# OsI_22369 (dynamin GTPase), Oryza sativa

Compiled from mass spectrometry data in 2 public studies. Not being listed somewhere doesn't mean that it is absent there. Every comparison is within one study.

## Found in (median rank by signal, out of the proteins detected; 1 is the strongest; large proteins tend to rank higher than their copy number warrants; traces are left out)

leaf — rank 6300 of 10000 (1 study)

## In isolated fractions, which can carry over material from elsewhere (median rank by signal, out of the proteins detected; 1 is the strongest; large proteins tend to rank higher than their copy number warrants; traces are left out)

leaf sheath, plasma membrane — rank 140 of 1900 (1 study)
leaf, plasma membrane — rank 390 of 2000 (1 study)